# BCP1, Protein BCP1, Saccharomyces cerevisiae

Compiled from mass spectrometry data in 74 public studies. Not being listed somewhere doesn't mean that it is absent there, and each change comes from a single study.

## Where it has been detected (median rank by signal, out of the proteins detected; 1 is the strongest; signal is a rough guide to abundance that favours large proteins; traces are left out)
• cultured cells	#1000 of 3300 (67 studies, middle half 870 to 1300)
• colonies	#1600 of 2500 (1 study)

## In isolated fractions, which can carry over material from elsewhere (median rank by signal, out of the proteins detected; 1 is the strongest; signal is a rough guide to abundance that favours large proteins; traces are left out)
• cultured cells, ribosomes	#290 of 1900 (1 study)
• cultured cells, nucleus	#400 of 3300 (1 study)
• cultured cells, soluble fraction	#600 of 2700 (2 studies, 600 to 610)
• cultured cells, cytosol	#620 of 2600 (1 study)
• cultured cells, chromatin	#900 of 4000 (1 study)

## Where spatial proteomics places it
• nucleus	yeast cells

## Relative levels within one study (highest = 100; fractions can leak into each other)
• fractions of cultured cells: whole 100, ER membranes, Rtn1 immunoisolation 67, carbonate-washed membranes 53, crude membranes 50
• fractions of cultured cells: cytosol 100, 24,000 g pellet 29, 1,000 g pellet 28, 6,000 g pellet 27, down to 78,000 g pellet 20

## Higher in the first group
• 42 °C for 60 min vs 25 °C, Hsf1-depleted Msn2/4-deleted cells [Saccharomyces cerevisiae cells]: 5.2-fold (n=3)
• 42 °C for 30 min vs 25 °C, control strain [Saccharomyces cerevisiae anchor-away strain cells]: 3.1-fold (n=3)
• 42 °C for 30 min vs 25 °C, Hsf1-depleted Msn2/4-deleted cells [Saccharomyces cerevisiae anchor-away strain cells]: 3.7-fold (n=3)
• 2 h recovery vs YPE growth, wild type [Saccharomyces cerevisiae cells]: 1.5-fold (n=3)

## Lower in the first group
• tunicamycin (4 h) vs untreated [wild-type Saccharomyces cerevisiae cells grown in SCD medium]: 1.8-fold (n=4)
• 42 °C for 30 min vs 25 °C [soluble fraction of Saccharomyces cerevisiae cultures]: 2.1-fold (n=6)
• 46 °C for 10 min vs 25 °C [soluble fraction of Saccharomyces cerevisiae cultures]: 33-fold (n=3)
• 46 °C for 30 min vs 25 °C [soluble fraction of Saccharomyces cerevisiae cultures]: quantified only in 25 °C (n=3)
• nitrogen limitation (C/N 30) vs carbon limitation [Saccharomyces cerevisiae chemostat cultures at dilution rate 0.2 per hour]: 1.3-fold (n=2)
• nitrogen limitation (C/N 50) vs carbon limitation [Saccharomyces cerevisiae chemostat cultures at dilution rate 0.2 per hour]: 1.5-fold (n=2)
• 37 °C for 60 min vs 25 °C, Hsf1-depleted Msn2/4-deleted cells [Saccharomyces cerevisiae cells]: 2.3-fold (n=3)
• Hsf1 depletion with Msn2/Msn4 deletion vs wild type, at 37 °C for 60 min [Saccharomyces cerevisiae cells]: 2.2-fold (n=2)
• ethanol vs glucose as carbon source, wild type [Saccharomyces cerevisiae cells]: 1.5-fold (n=4)
• prior heat shock vs no heat shock, 1 h glucose starvation [haploid Saccharomyces cerevisiae cells grown in SCD medium]: 1.7-fold (n=4)

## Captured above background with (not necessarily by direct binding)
• HA-PUB1 mutant N pull-down vs background control pull-down [anti-HA pull-downs from Saccharomyces cerevisiae cell lysates]: 2.6-fold (n=5)

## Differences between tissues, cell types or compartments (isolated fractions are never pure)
• Rtn1-isolated ER membranes vs whole cell lysate [Saccharomyces cerevisiae cells expressing Rtn1 bait grown in SCD complete medium]: 1.8-fold lower (n=3)

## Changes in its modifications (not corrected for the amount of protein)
• T205 phosphorylation (Q06338): 8 days of starvation vs exponential growth, both untreated [Saccharomyces cerevisiae cells grown in SD medium]: quantified only in day 8 untreated (n=3)
• T205 phosphorylation (Q06338): heat shock vs exponential growth, both untreated [Saccharomyces cerevisiae cells grown in SD medium]: quantified only in heat shock untreated (n=3)